== TOLLIP, Toll interacting protein in Sus scrofa ==

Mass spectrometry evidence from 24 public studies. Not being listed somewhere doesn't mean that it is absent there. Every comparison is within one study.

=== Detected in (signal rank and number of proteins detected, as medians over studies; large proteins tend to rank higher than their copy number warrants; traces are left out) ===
• pituitary gland; #610 of 6400 (1 study)
• cerebral cortex; #730 of 4600 (1 study)
• artery; #700 of 2100 (1 study)
• heart left ventricle; #910 of 3500 (1 study)
• caudate nucleus; #1100 of 5100 (1 study)
• proximal colon; #1000 of 3500 (1 study)
• pancreas; #1400 of 6500 (2 studies, 970 to 1800)
• pancreatic ductal organoids; #1800 of 8300 (1 study)
• vocal fold; #810 of 1600 (1 study)
• liver; #1600 of 5600 (1 study)
• lung; #1700 of 6100 (1 study)
• lung; #1500 of 4600 (1 study)
• heart; #1100 of 2400 (1 study)
• longissimus dorsi muscle; #1600 of 5100 (1 study)
• ileum; #1300 of 3300 (1 study)
• IPEC-J2 cells; #1100 of 2000 (1 study)
• distal colon; #1400 of 3200 (1 study)
• oocytes; #1100 of 1700 (1 study)
• endometrium; #2100 of 5100 (1 study)
• lung upper lobe; #1700 of 2900 (1 study)
• breast; #1400 of 2200 (1 study)
• IPEC-J2 cells (Sus scrofa with Salmonella enterica); #1400 of 2100 (1 study)
• anterior pituitary cells; #2500 of 6400 (1 study)
• skeletal muscle; #1700 of 3000 (1 study)
• lung lower lobe; #1800 of 3200 (1 study)
• granulosa cells; #1800 of 3100 (1 study)
• airway leukocytes; #1600 of 2400 (1 study)
• kidney; #2000 of 3300 (1 study)

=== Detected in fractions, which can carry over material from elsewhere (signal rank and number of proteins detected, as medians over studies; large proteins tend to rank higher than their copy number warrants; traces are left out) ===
• seminal plasma, extracellular vesicles; #430 of 1700 (1 study)